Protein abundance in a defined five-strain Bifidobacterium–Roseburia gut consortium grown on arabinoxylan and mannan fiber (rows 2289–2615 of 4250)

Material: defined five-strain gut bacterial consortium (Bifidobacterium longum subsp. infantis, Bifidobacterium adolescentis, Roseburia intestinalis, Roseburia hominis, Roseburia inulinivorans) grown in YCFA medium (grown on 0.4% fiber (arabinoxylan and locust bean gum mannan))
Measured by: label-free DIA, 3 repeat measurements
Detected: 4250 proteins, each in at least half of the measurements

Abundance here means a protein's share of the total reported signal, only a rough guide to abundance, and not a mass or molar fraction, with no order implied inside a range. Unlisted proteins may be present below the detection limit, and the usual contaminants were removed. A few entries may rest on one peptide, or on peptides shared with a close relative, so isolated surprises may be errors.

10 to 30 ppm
HTH cro/C1-type domain-containing protein (A0AAQ2UA19); RNA polymerase sigma factor FliA (A0AAQ2UDL1); Citrate synthase (A0AAQ2UEH3); ABC transporter ATP-binding protein YxlF (A0AAQ2UIA4); HTH cro/C1-type domain-containing protein (A0AAQ2Z753); Adenylylsulfate reductase subunit alpha (aprA) [A0AAQ2Z7X4]; ABC transporter, permease protein (araQ_5) [C7GE45]; Chorismate synthase (aroC) [A1A1A2] from Bifidobacterium adolescentis; Aspartate--tRNA(Asp/Asn) ligase (aspS) [B7GPT0] from Bifidobacterium longum; V-type ATP synthase subunit D (atpD_2) [C7G6L1]; Nicotinate phosphoribosyltransferase (BAD_0228) [A0ZZX6] from Bifidobacterium adolescentis; Aldehyde-alcohol dehydrogenase (BAD_0319) [A1A067] from Bifidobacterium adolescentis; Short-chain dehydrogenase (BAD_0622) [A1A120] from Bifidobacterium adolescentis; ATP binding protein of ABC transporter (BAD_0851) [A1A1P9] from Bifidobacterium adolescentis; Possible acetyltransferase (BAD_1456) [A1A3F4] from Bifidobacterium adolescentis; Beta-galactosidase (bgaP) [C7GCG6]; Bacteriocin-type signal sequence (bglB_1) [C7GCP7].
Sucrose phosphorylase (Blon_0128) [B7GT34] from Bifidobacterium longum; aspartate kinase (Blon_0165) [B7GT71] from Bifidobacterium longum; Iron permease FTR1 (Blon_0196) [B7GTA2] from Bifidobacterium longum; Putative cold-shock DNA-binding domain protein (Blon_0699) [B7GPS3] from Bifidobacterium longum; ATPase AAA-2 domain protein (Blon_0702) [B7GPS6] from Bifidobacterium longum; beta-N-acetylhexosaminidase (Blon_0732) [B7GPV6] from Bifidobacterium longum; Glutaredoxin-like protein (Blon_0749) [B7GPX3] from Bifidobacterium longum; Extracellular solute-binding protein, family 5 (Blon_0922) [B7GQE2] from Bifidobacterium longum; Peptidyl-prolyl cis-trans isomerase (Blon_0972) [B7GQJ1] from Bifidobacterium longum; UspA domain protein (Blon_2144) [B7GUQ9] from Bifidobacterium longum; ABC3 transporter permease C-terminal domain-containing protein (Blon_2393) [B7GNU2] from Bifidobacterium longum; RNA methyltransferase, TrmH family, group 3 (Blon_2473) [B7GPD2] from Bifidobacterium longum; HTH-type transcriptional activator Btr (btr) [A0AAQ2Z8H4]; Cysteine-rich VLP domain-containing protein (C0FQZ5); Uncharacterized protein (C0FTP3); DUF4062 domain-containing protein (C0FV96); ABC transporter, ATP-binding protein (C0FZT3).
Cardiolipin synthase (C7GEN1); Cd(2+)-exporting ATPase (cadA) [A0AAQ2UDB4]; CRISPR-associated endoribonuclease Cas2 (cas2_2) [A0AAQ2Z5Z3]; Catabolite control protein A (ccpA_1) [C7G9U4]; Siroheme synthase (cobA) [C7G9V9]; Nicotinate-nucleotide--dimethylbenzimidazole phosphoribosyltransferase (cobT) [A0AAQ2UCB0]; ComE operon protein 3 (comEC_2) [A0AAQ2Z7U2]; Phytochrome-like protein cph2 (cph2_7) [A0AAQ2Z8Z9]; Replicative DNA helicase (dnaB) [A0ZZL4] from Bifidobacterium adolescentis; Chaperone protein DnaJ (dnaJ_2) [A0AAQ2UA72]; DNA-directed DNA polymerase (dnaX) [C7GFD5]; Energy-dependent translational throttle protein EttA (ettA) [B7GP56] from Bifidobacterium longum; Iron-uptake system-binding protein (feuA) [A0AAQ2U9I8]; Flagellar FliJ protein (fliJ) [C7GBV8]; Bifunctional UDP-glucuronic acid decarboxylase/UDP-4-amino-4-deoxy-L-arabinose formyltransferase domain protein (fmt_2) [C7G6T9]; Nitrogen regulatory protein P-II (glnB_2) [C7G995]; Guanylate kinase (gmk_3) [C7G971].
DNA helicase IV (helD) [A0AAQ2UCG2]; HTH-type transcriptional regulator HexR (hexR) [C7GDI3]; Phosphoribosyl-ATP pyrophosphatase (hisE) [B7GRM5] from Bifidobacterium longum; Histidine biosynthesis bifunctional protein HisIE (hisI) [G2SWS6]; HTH-type transcriptional activator HxlR (hxlR) [C7GB42]; Iron-only hydrogenase maturation rSAM protein HydE (hydE) [C7GER5]; Tagatose-6-phosphate kinase (lacC) [A0AAQ2Z8I7]; Pyridinium-3,5-bisthiocarboxylic acid mononucleotide nickel insertion protein (larC) [C7G7I0]; Acetyl-hydrolase LipR (lipR) [C7G8T8]; Efflux ABC transporter, permease protein (macB_1) [C7G6N0]; Murein DD-endopeptidase MepM (mepM_1) [C7G5A2]; Cell shape-determining protein MreC (mreC) [C7GE97]; Glutamine-dependent NAD(+) synthetase (nadE) [G2T275]; N-acetylglucosamine-6-phosphate deacetylase (nagA) [C7GBK4]; Transcription termination/antitermination protein NusA (nusA) [B7GNA4] from Bifidobacterium longum; Transcription antitermination protein NusB (nusB) [B7GPW0] from Bifidobacterium longum; ABC transporter, ATP-binding protein (oppF_1) [C7GGH8].
ABC transporter, ATP-binding protein (oppF_3) [C7GBM5]; ABC transporter, ATP-binding protein (opuBA_1) [C7G9L3]; Aminodeoxychorismate/anthranilate synthase component 2 (pabA) [C7G7G8]; Bacterial sugar transferase (pglC) [C7G9F0]; Polygalacturonase (pgl_1) [C7G7M1]; CDP-diacylglycerol--glycerol-3-phosphate 3-phosphatidyltransferase (pgsA) [C7G7Q3]; histidine kinase (phoR_5) [C7G5V2]; proton-translocating NAD(P)(+) transhydrogenase (pntA) [A1A1C3] from Bifidobacterium adolescentis; Similar to Mycobacterium tuberculosis polyphosphate glucokinase (ppgK) [A1A205] from Bifidobacterium adolescentis; Polyphosphate kinase (ppk) [G2T2W3]; Phosphoenolpyruvate-protein phosphotransferase (ptsI) [A0ZZR4] from Bifidobacterium adolescentis; Phosphoenolpyruvate-protein phosphotransferase (ptsI_2) [A0AAQ2UFJ0]; Phosphoribosylaminoimidazole-succinocarboxamide synthase (purC) [B7GU64] from Bifidobacterium longum; Uridylate kinase (pyrH) [B7GQS0] from Bifidobacterium longum; ATP-dependent DNA helicase RecG (recG) [A0AAQ2UC52]; Antioxidant, AhpC/TSA family (resA) [C7GI30]; Serine/threonine protein phosphatase (RHOM_00535) [G2SZI0].
O-methyltransferase (RHOM_00845) [G2SZP2]; Energy-coupling factor transporter ATP-binding protein EcfA2 (RHOM_01455) [G2SZS9]; N-acetyltransferase domain-containing protein (RHOM_02210) [G2T1S0]; Flavodoxin/nitric oxide synthase (RHOM_02295) [G2T1T7]; RNA pseudouridylate synthase (RHOM_02300) [G2T1T8]; Regulatory protein TetR (RHOM_02395) [G2T1V7]; Response regulator (RHOM_02755) [G2T029]; Alpha-N-arabinofuranosidase (RHOM_03160) [G2T0S2]; HTH arsR-type domain-containing protein (RHOM_03175) [G2T0S5]; Glycoside hydrolase family 127 protein (RHOM_03205) [G2T0T1]; Tetratricopeptide repeat protein (RHOM_03385) [G2T214]; branched-chain-amino-acid transaminase (RHOM_03855) [G2T098]; NADPH-dependent FMN reductase (RHOM_04885) [G2T128]; Putative ATPase involved in pili biogenesis, PilT-like protein (RHOM_04950) [G2T141]; Adenylosuccinate lyase (RHOM_05205) [G2T191]; DegV family protein (RHOM_05210) [G2T192]; DUF1292 domain-containing protein (RHOM_05480) [G2T2J2].
Phosphotransferase system, phosphocarrier protein HPr (RHOM_05890) [G2SWL3]; Methyl-accepting chemotaxis sensory transducer (RHOM_06695) [G2T2S3]; Aminotransferase (RHOM_06790) [G2T2U2]; Probable nicotinate-nucleotide pyrophosphorylase [carboxylating] (RHOM_07325) [G2SWQ2]; Putative regulatory protein RHOM_07340 (RHOM_07340) [G2SWQ5]; Cytidine deaminase (RHOM_07975) [G2T1N5]; Methyl-accepting chemotaxis sensory transducer (RHOM_08015) [G2T1P3]; Extracellular solute-binding protein (RHOM_08195) [G2T2X6]; NUDIX hydrolase (RHOM_08930) [G2SWY3]; RNA polymerase sigma factor (RHOM_09165) [G2SX30]; Class II aldolase/adducin family protein (RHOM_09360) [G2SX69]; NADPH-dependent glutamate synthase GltA2 (RHOM_09400) [G2SX77]; Hydrogenase accessory protein HypB (RHOM_09405) [G2SX78]; DUF4364 family protein (RHOM_09610) [G2SXB9]; Oligoendopeptidase F (RHOM_09630) [G2SXC3]; Ribosome biogenesis GTPase A (RHOM_09765) [G2SXM7]; Cell division protein FtsA (RHOM_09945) [G2SXR3].
Copper chaperone (RHOM_10590) [G2T3U2]; M18 family aminopeptidase (RHOM_11380) [G2SXV8]; ABC transporter (RHOM_11710) [G2SY24]; Coenzyme F420 hydrogenase/dehydrogenase beta subunit domain protein (RHOM_12185) [G2T557]; Teichoic acids export ATP-binding protein TagH (RHOM_12205) [G2T561]; Putative glucosyltransferase (RHOM_12285) [G2T577]; ABC transporter (RHOM_12355) [G2T591]; dTDP-4-dehydrorhamnose 3,5-epimerase (RHOM_12365) [G2T593]; Flagellar basal body rod protein FlgG (RHOM_12460) [G2T5B2]; Adenine specific DNA methylase Mod (RHOM_12995) [G2T4A2]; PNPLA domain-containing protein (RHOM_14205) [G2T4I0]; thioredoxin-dependent peroxiredoxin (RHOM_15045) [G2SYL8]; HTH cro/C1-type domain-containing protein (RHOM_15575) [G2T4U3]; Cell cycle regulation histidine triad (HIT) protein (RHOM_15730) [G2T5U4]; AbiEi antitoxin N-terminal domain-containing protein (RHOM_16735) [G2T512]; ABC transporter permease (RIL182_00017) [A0AAQ2U855]; Uncharacterized protein (RIL182_00055) [C7GAW5].
4Fe-4S Mo/W bis-MGD-type domain-containing protein (RIL182_00117) [C7GAP4]; Toxin-antitoxin system, toxin component, Fic family (RIL182_00155) [A0AAQ2U9C8]; MmcQ/YjbR family DNA-binding protein (RIL182_00543) [C7GG10]; Transposase (RIL182_00668) [C7G6X5]; Uncharacterized protein (RIL182_00756) [C7G9J1]; Glycosyl hydrolase, family 43 (RIL182_00858) [C7GDW5]; ABC transporter, solute-binding protein (RIL182_01114) [C7G6E3]; ATPase AAA-type core domain-containing protein (RIL182_01137) [A0AAQ2UC19]; DUF3837 domain-containing protein (RIL182_01157) [C7G608]; Stage 0 sporulation protein A homolog (RIL182_01542) [C7GHF1]; Uncharacterized protein (RIL182_01550) [A0AAQ2UD25]; Flagellar hook-associated protein 2 C-terminal domain-containing protein (RIL182_01618) [C7G812]; DUF1540 domain-containing protein (RIL182_01643) [A0AAQ2UBL7]; YARHG domain-containing protein (RIL182_01790) [C7GFG1]; 5-formyltetrahydrofolate cyclo-ligase (RIL182_01817) [C7G7F6]; Uncharacterized protein (RIL182_01829) [C7G7K0]; Tetratricopeptide repeat protein (RIL182_01972) [C7GE65].
PilZ domain-containing protein (RIL182_02068) [A0AAQ2Z7E8]; YprB ribonuclease H-like domain-containing protein (RIL182_02095) [C7GDH6]; Flagellar operon protein (RIL182_02199) [C7GBV4]; Uncharacterized protein (RIL182_02393) [A0AAQ2Z7X9]; DUF4367 domain-containing protein (RIL182_02487) [A0AAQ2UBU2]; Phage-Barnase-EndoU-ColicinE5/D-RelE like nuclease 4 domain-containing protein (RIL182_02607) [C7GI08]; Uncharacterized protein (RIL182_02658) [A0AAQ2Z7F4]; DNA polymerase III subunit delta (RIL182_02803) [A0AAQ2UE44]; HTH arsR-type domain-containing protein (RIL182_03378) [A0AAQ2Z8U8]; CopG-like ribbon-helix-helix domain-containing protein (RIL182_03401) [A0AAQ2Z8P0]; PEGA domain-containing protein (RIL182_03453) [C7G8F1]; Flagellar biosynthesis protein FlgM (RIL182_03512) [A0AAQ2UGY6]; WYL domain-containing protein (RIL182_03517) [A0AAQ2UGA6]; Helicase HerA central domain-containing protein (RIL182_03520) [A0AAQ2UFC3]; C2185-like N-terminal domain-containing protein (RIL182_03694) [C7G6U7]; Arylsulfatase (RIL182_03783) [C7GBN8]; ATPase (RIL182_03813) [A0AAQ2Z974].
Flagellar hook-associated protein 2 C-terminal domain-containing protein (RIL182_03866) [A0AAQ2Z943]; SGNH hydrolase-type esterase domain-containing protein (RIL182_03960) [A0AAQ2Z8F0]; AAA domain-containing protein (RIL182_04081) [C7G932]; S-formylglutathione hydrolase (RIL182_04100) [A0AAQ2UGE9]; Stage 0 sporulation protein A homolog (ROSEINA2194_01935) [C0FT68]; Circadian input-output histidine kinase CikA (rpfC) [C7GB04]; Cyclic di-GMP phosphodiesterase response regulator RpfG (rpfG_4) [A0AAQ2Z786]; Large ribosomal subunit protein bL28 (rpmB) [B7GU21] from Bifidobacterium longum; Protein translocase subunit SecA (secA) [B7GQH1] from Bifidobacterium longum; ECF RNA polymerase sigma factor SigM (sigM) [A0AAQ2Z4B4]; Transcriptional regulator SlyA (slyA_5) [C7G9Z5]; Sucrose phosphorylase (sucP) [A0ZZH6] from Bifidobacterium adolescentis; 5'-nucleotidase SurE (surE) [C7G5W8]; ABC transporter, permease protein (tcyB) [C7GCP3]; Transposon Tn10 TetD protein (tetD_2) [A0AAQ2UEE9]; Thymidylate synthase (thyA) [G2T117]; Pyridine nucleotide-disulfide oxidoreductase (trxB_1) [C7GAP5].
L(+)-tartrate dehydratase subunit alpha (ttdA_2) [C7G952]; Glycosyl hydrolase, family 88 (ugl) [C7G6Y5]; Uracil phosphoribosyltransferase (upp) [B7GNR5] from Bifidobacterium longum; Glycosyltransferase, group 2 family protein (wbbL_2) [C7G776]; UDP-N-acetylgalactosamine-undecaprenyl-phosphate N-acetylgalactosaminephosphotransferase (wecA) [A0AAQ2UA21]; dTDP-4-amino-4,6-dideoxy-D-glucose transaminase (wecE) [C7G6U1]; Exodeoxyribonuclease 7 large subunit (xseA) [A0AAQ2UDG7]; site-specific DNA-methyltransferase (adenine-specific) (yfiC_1) [C7G5X0]; Diguanylate cyclase (GGDEF) domain protein (yfiN_1) [C7GDT7]; protein-tyrosine-phosphatase (yfkJ) [A0AAQ2UBJ4]; ABC transporter ATP-binding protein YknY (yknY_3) [C7GE16]; Glycosyltransferase YkoT (ykoT) [C7G7B0]; Ribosome biogenesis GTPase A (ylqF) [C0FMY4]; Macro domain protein (ymdB) [C7GEN3]; Methyl-accepting chemotaxis protein YoaH (yoaH_2) [C7GBY1]; HTH-type transcriptional repressor YtrA (ytrA_2) [C7GB33]; Metallo-hydrolase YycJ (yycJ) [A0AAQ2UCU8].

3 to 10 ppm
Stage 0 sporulation protein A homolog (A0AAQ2UFE3); Glycosyl hydrolase family 3 N-terminal domain protein (bglB_2) [C7GCP6]; 6-phosphogluconate dehydrogenase, decarboxylating (Blon_0666) [B7GPP2] from Bifidobacterium longum; PfkB domain protein (Blon_0877) [B7GQ97] from Bifidobacterium longum; Translation initiation factor IF-3 (Blon_0902) [B7GQC2] from Bifidobacterium longum; ABC transporter related (Blon_0925) [B7GQE5] from Bifidobacterium longum; Regulatory protein RecX (Blon_0950) [B7GQG9] from Bifidobacterium longum; FeS assembly ATPase SufC (Blon_1592) [B7GS91] from Bifidobacterium longum; Inosine/uridine-preferring nucleoside hydrolase (Blon_2007) [B7GUC8] from Bifidobacterium longum; Ferredoxin (Blon_2252) [B7GNF5] from Bifidobacterium longum.
GCN5-related N-acetyltransferase (Blon_2373) [B7GNS3] from Bifidobacterium longum; Large ribosomal subunit protein bL36 (C0FTK4); Uncharacterized protein (C0FVX5); Heme sensor protein HssS (C7GEM6); Carbamoyl phosphate synthase large chain (carB) [B7GPW2] from Bifidobacterium longum; Catabolite control protein A (ccpA_2) [A0AAQ2U9P5]; Aminotransferase, class I/II (cobD_4) [C7GBE2]; Diguanylate cyclase (GGDEF) domain protein (cph2_5) [C7GD84]; HTH-type dhaKLM operon transcriptional activator DhaS (dhaS_2) [C7G8I9]; Cell division protein DivIB (divIB) [C7G7X0].
Glycosyltransferase EpsE (epsE_2) [C7GBE5]; Peptidyl-prolyl cis-trans isomerase (fkbP) [A1A149] from Bifidobacterium adolescentis; Cell division protein FtsZ (ftsZ) [B7GQ23] from Bifidobacterium longum; Hca operon transcriptional activator HcaR (hcaR) [C7G8S2]; 4-diphosphocytidyl-2-C-methyl-D-erythritol kinase (ipk) [G2T422]; Lactose phosphotransferase system repressor (lacR) [A0AAQ2Z8E4]; HTH-type transcriptional regulator Mce2R (mce2R) [C7GDT8]; Adenine DNA glycosylase (mutY) [C7G751]; ABC transporter permease protein NatB (natB) [C7G745]; ABC transporter, permease protein (oppC) [C7GBM7].
Oligopeptide transport ATP-binding protein OppD (oppD_1) [A0AAQ2UDA3]; Glycosyltransferase, group 1 family protein (pglJ) [C7G7V2]; Polyphosphate kinase (ppk) [B7GNN0] from Bifidobacterium longum; Replication restart protein PriA (priA) [G2SXS9]; Phosphoribosylformylglycinamidine cyclo-ligase (purM) [A1A0R8] from Bifidobacterium adolescentis; Chromosome-anchoring protein RacA (racA) [C7G5G1]; DNA replication and repair protein RecF (recF) [C7GCK3]; Fumarate hydratase subunit B (RHOM_00070) [G2SZG5]; Oxidoreductase domain-containing protein (RHOM_00105) [G2SZH2]; Stage 0 sporulation protein A homolog (RHOM_00405) [G2SZ50].
Zinc-ribbon domain-containing protein (RHOM_00445) [G2SZ58]; Filament cap protein (RHOM_00650) [G2SZK3]; Molecular chaperone (RHOM_00765) [G2SZM6]; Metal dependent phosphohydrolase (RHOM_00970) [G2SZ82]; Uncharacterized protein (RHOM_02085) [G2T0K7]; Acyl-ACP thioesterase (RHOM_02545) [G2T1Y7]; tRNA threonylcarbamoyladenosine biosynthesis protein TsaE (RHOM_02865) [G2T051]; HAD family hydrolase (RHOM_04245) [G2T0X7]; Hemerythrin (RHOM_05025) [G2T155]; Putative pre-16S rRNA nuclease (RHOM_05475) [G2T2J1].
Diaminopimelate decarboxylase (RHOM_05535) [G2T2K3]; Purine biosynthesis protein PurH (RHOM_05860) [G2SWK7]; dTTP/UTP pyrophosphatase (RHOM_06090) [G2T1A7]; DUF1015 domain-containing protein (RHOM_06245) [G2T1D8]; LPXTG cell wall anchor domain-containing protein (RHOM_06300) [G2T1E9]; Ferrous iron transport protein B (RHOM_06830) [G2T2V0]; RNA polymerase sigma factor (RHOM_07095) [G2T3G3]; YceG-like family protein (RHOM_07110) [G2T3G6]; ABC transporter domain-containing protein (RHOM_07285) [G2SWP4]; Prephenate dehydrogenase (RHOM_07915) [G2T1M3].
Chemotaxis protein CheX (RHOM_08005) [G2T1P1]; Bifunctional chorismate mutase/prephenate dehydratase (RHOM_08145) [G2T2W6]; Thioredoxin (RHOM_08955) [G2SWY8]; Sirohydrochlorin cobaltochelatase (RHOM_08975) [G2SWZ2]; Glutamate synthase (Ferredoxin) (RHOM_09650) [G2SXC7]; ABC transporter (ATP-binding protein) (RHOM_09720) [G2SXL8]; YdbS-like PH domain-containing protein (RHOM_10040) [G2SXT2]; 2-hydroxy-6-oxo-6-phenylhexa-2,4-dienoate hydrolase (RHOM_10595) [G2T3U3]; tRNA (Uracil-5-)-methyltransferase (RHOM_10895) [G2T401]; Uncharacterized protein (RHOM_11125) [G2SXH7].
Cellobiose 2-epimerase (RHOM_11450) [G2SXX2]; Type IV pilin (RHOM_11765) [G2T416]; Glycosyltransferase Family 2 candidate b-glycosyltransferase (RHOM_12240) [G2T568]; FIST domain-containing protein (RHOM_14090) [G2SYH4]; Putative phosphatase (RHOM_14170) [G2T4H3]; UBA/THIF-type NAD/FAD binding protein (RHOM_14830) [G2T5S6]; Flagellin (RHOM_15820) [G2T5W2]; Tagatose-6-phosphate kinase (RHOM_16005) [G2T5Z9]; Putative translation factor (SUA5) (RHOM_16085) [G2T615]; Cyclic-di-AMP phosphodiesterase (RHOM_16625) [G2T4Z0].
HipA-like C-terminal domain-containing protein (RIL182_00007) [C7GCJ9]; LysM domain protein (RIL182_00188) [C7GFA1]; Tat pathway signal sequence domain protein (RIL182_00189) [C7GFA0]; Beta-1,4-mannooligosaccharide phosphorylase (RIL182_00240) [C7G9U8]; Beta-galactosidase trimerisation domain-containing protein (RIL182_00243) [C7GA65]; Uncharacterized protein (RIL182_00521) [C7GGQ9]; TPM domain-containing protein (RIL182_00623) [A0AAQ2UC20]; DUF2179 domain-containing protein (RIL182_00695) [A0AAQ2Z519]; Uncharacterized protein (RIL182_01125) [C7G6D0]; Putative restriction endonuclease domain-containing protein (RIL182_01260) [C7GDR6].
Uncharacterized protein (RIL182_01474) [A0AAQ2UBR1]; DUF4300 domain-containing protein (RIL182_01551) [A0AAQ2UAH8]; PqqD family protein (RIL182_01684) [A0AAQ2UC30]; Spore protein YkvP/CgeB glycosyl transferase-like domain-containing protein (RIL182_01782) [C7GFF1]; Sodium pump decarboxylase, gamma subunit (RIL182_02107) [C7GDI8]; Bifunctional xylanase/deacetylase (RIL182_02157) [A0AAQ2UBB8]; HTH cro/C1-type domain-containing protein (RIL182_02166) [C7GBR9]; Uncharacterized protein (RIL182_02288) [C7GC46]; Uncharacterized protein (RIL182_02395) [C7GA26]; Uncharacterized protein (RIL182_03095) [A0AAQ2UGD1].
Serine proteinase inhibitor (RIL182_03190) [C7G740]; Tetratricopeptide repeat protein (RIL182_03414) [C7G8J5]; ATP/GTP-binding protein (RIL182_03507) [A0AAQ2UEU5]; Uncharacterized protein (RIL182_03645) [C7GGA2]; Complexin-2 (RIL182_03651) [C7GG81]; AAA-ATPase-like domain-containing protein (RIL182_03682) [A0AAQ2UFL5]; FlgN protein (RIL182_03740) [A0AAQ2UE72]; Abortive infection protein AbiGI (RIL182_04079) [C7G935]; DNA-directed RNA polymerase subunit omega (rpoZ) [A1A0T8] from Bifidobacterium adolescentis; Glycosyl hydrolase family 32 (sacC) [C7G9C0].
4'-phosphopantetheinyl transferase sfp (sfp) [A0AAQ2Z648]; Anti-sigma F factor (spoIIAB) [A0AAQ2U942]; Stage III sporulation protein D (spoIIID) [A0AAQ2UAU9]; Stage V sporulation protein T (spoVT) [A0AAQ2Z563]; Hydroxyethylthiazole kinase (thiM) [C7GD14]; Threonine--tRNA ligase (thrS) [B7GR13] from Bifidobacterium longum; tRNA 2-thiocytidine biosynthesis protein TtcA (ttcA_2) [A0AAQ2UEN5]; Glycosyltransferase, group 2 family protein (wbbD) [C7G9H5]; Diguanylate cyclase (GGDEF) domain protein (ycdT_1) [C7GF77]; Membrane protein YdfJ (ydfJ) [C7G8J0].
ABC transporter ATP-binding protein YheS (yheS) [A0AAQ2UE80]; Acetyltransferase, GNAT family (yjaB) [C7GGB7]; Transcriptional regulator YqjI (yqjI) [C7G726].